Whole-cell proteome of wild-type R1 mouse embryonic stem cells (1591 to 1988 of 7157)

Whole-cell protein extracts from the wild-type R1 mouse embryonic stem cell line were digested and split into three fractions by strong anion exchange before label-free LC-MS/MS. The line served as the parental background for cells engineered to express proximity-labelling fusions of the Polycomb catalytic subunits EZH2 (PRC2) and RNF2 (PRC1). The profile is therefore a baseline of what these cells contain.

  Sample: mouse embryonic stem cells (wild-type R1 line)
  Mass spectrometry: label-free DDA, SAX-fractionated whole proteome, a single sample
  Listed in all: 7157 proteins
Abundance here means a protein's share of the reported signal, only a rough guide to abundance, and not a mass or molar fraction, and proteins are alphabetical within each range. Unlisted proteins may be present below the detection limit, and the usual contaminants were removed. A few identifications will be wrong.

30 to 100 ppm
  Aaas
  Aacs
  Aamp
  Abcc4
  Acadl
  Aco1
  Acot7
  Acp1
  Acsl1
  Acsl3
  Actbl2
  Actr1a
  Adissp
  Adrm1
  Agk
  Ak1
  Akap8
  Amt
  Anapc5
  Ankrd17
  Ap1m1
  Ap3b1
  Arf5
  Arf6
  Arfgef2
  Arl3
  Armc10
  Armc6
  Armc8
  Arpc1a
  Arpc4
  Arvcf
  Ascc3
  Aspscr1
  Atad2
  Atox1
  Atp13a1
  Atp5pf
  Atp6v0d1
  Aurkb
  Blvrb
  Brd2
  Brd4
  Bud31
  Ca2
  Cand2
  Ccar2
  Ccdc124
  Ccnh
  Cd81
  Cdc123
  Cdk4
  Cdk6
  Cdk7
  Cenpe
  Chchd2
  Chchd3
  Ciao1
  Cit
  Ckap2
  Clasp2
  Clic1
  Clint1
  Clpb
  Clpx
  Cnot2
  Cnpy2
  Cobl
  Cog7
  Cops7a
  Cpox
  Crabp1
  Crk
  Cryz
  Csrp2
  Cstf1
  Cstf2t
  Ctdp1
  Cwc22
  Cwc27
  Cycs
  Dad1
  Dars2
  Dbnl
  Dbt
  Dcaf13
  Dcakd
  Ddi2
  Ddx24
  Ddx50
  Ddx51
  Ddx52
  Dhodh
  Dhps
  Dhtkd1
  Dido1
  Dlg1
  Dna2
  Dnaja3
  Dnajb1
  Dnajb11
  Dnajc10
  Dnmt3b
  Dpf2
  Dpysl2
  Dus3l
  Dynlt1
  Ecpas
  Ect2
  Edc3
  Emb
  Emc1
  Enpp3
  Ensa
  Erap1
  Erc1
  Eri1
  Ero1a
  Esd
  Espl1
  Esyt1
  Exosc2
  Exosc3
  Exosc4
  Exosc5
  Fabp3
  Fam114a2
  Fam136a
  Fam162a
  Fam98a
  Fancd2
  Far1
  Fbxo22
  Fkbp8
  Fn1
  Fnta
  Fpgs
  Frg1
  Fxr2
  Gale
  Gapvd1
  Gatad2a
  Gcdh
  Gclm
  Gfm2
  Gins2
  Gipc1
  Git1
  Gmfb
  Gnas
  Gpn1
  Gpt2
  Grsf1
  Gss
  Gtf2f2
  Gtf3c1
  Guk1
  Hmces
  Hmga1
  Hmmr
  Hmox2
  Hnrnph2
  Hook1
  Hpf1
  Hs1bp3
  Hsbp1
  Hsd17b11
  Hspbp1
  Htatsf1
  Igf2bp2
  Ilkap
  Imp3
  Imp4
  Impa1
  Ints2
  Ints7
  Ints9
  Itpk1
  Ivns1abp
  Jade1
  Jpt1
  Kdm3b
  Kif13b
  Kif20b
  Kif23
  Kif2a
  Kif4
  Kntc1
  Krr1
  Lamtor1
  Larp4
  Lasp1
  Letm1
  Lgals1
  Lima1
  Llgl2
  Lrpap1
  Lsg1
  Ly75
  Maoa
  Mapre2
  Melk
  Metap2
  Mettl13
  Mfap1b/Mfap1a
  Mrpl1
  Mrpl37
  Mrps23
  Mrps27
  Mrps30
  Mrps31
  Mrps34
  Mta3
  Mtco1
  Mtf2
  Mvd
  Mycbp
  Myo18a
  Myo5a
  Naa40
  Naf1
  Ndrg2
  Ndufab1
  Ndufv2
  Nelfb
  Nemf
  Ngdn
  Nmral1
  Nol7
  Nol8
  Nqo1
  Nsd1
  Nsdhl
  Nub1
  Nucb1
  Nudt4
  Nup210
  Nup35
  Ogfod1
  Orc2
  Otud4
  Oxct1
  Parg
  Pbrm1
  Pdcl3
  Pdxk
  Pgp
  Phip
  Pigs
  Pkn2
  Plcb3
  Plcg2
  Plod1
  Pmpcb
  Pnn
  Pno1
  Pnpt1
  Pogz
  Pola2
  Poldip2
  Polr3a
  Polr3b
  Polrmt
  Por
  Ppie
  Ppih
  Ppip5k2
  Ppp2r2d
  Ppp2r5a
  Ppp4c
  Ppp4r1
  Ppp4r2
  Prc1
  Prdx5
  Prim1
  Prkar1a
  Prkar2a
  Prmt3
  Prpf38a
  Psap
  Psme1
  Psmg2
  Psph
  Ptcd3
  Ptgr1
  Ptk2
  Ptk7
  Ptrh2
  Pus1
  Pycard
  Rab18
  Rab6a
  Rabggta
  Rad21
  Ranbp3
  Rbm10
  Rbm17
  Rcor2
  Rnaseh2a
  Rpl29
  Rpl39
  Rps27
  Rps4l
  Rrbp1
  Rrp7a
  Rsf1
  RtcA
  Rwdd1
  Safb
  Sbno1
  Scp2
  Scrib
  Sdad1
  Sdhc
  Sec16a
  Sec23a
  Sec61a1
  Setd3
  Sf3b5
  Sf3b6
  Sfr1
  Shq1
  Slc25a1
  Slc25a11
  Slc29a1
  Slc2a1
  Smarce1
  Smndc1
  Sms
  Snrpb2
  Snrpe
  Srpra
  Srsf11
  Ssu72
  Stk4
  Strbp
  Stxbp2
  Sucla2
  Sugp1
  Swap70
  Tars2
  Tbca
  Tbcd
  Tbl1x
  Tcea3
  Tfam
  Tfg
  Tfip11
  Thoc5
  Tm9sf2
  Tmed10
  Top2b
  Topbp1
  Tpm4
  Trim33
  Triml2
  Trip10
  Trmt1
  Trmt2a
  Ttc27
  Ttk
  Tuba4a
  Tubal3
  Tubgcp2
  Tut1
  Twf1
  Txlna
  Txndc17
  Ube2m
  Ubqln2
  Ubr2
  Ubxn7
  Upf2
  Uqcr10
  Uqcrfs1
  Usp24
  Utp11
  Virma
  Vps36
  Washc2
  Wasl
  Wnk1
  Yars2
  Ybx3
  Ykt6
  Ylpm1
  Yme1l1
  Zc3h18
  Zcchc8
  Zfr
  Zmym1
  Zmym2
  Zmym4
  Znf143
  Znf622
  Zng1
  Zranb2
  Zwilch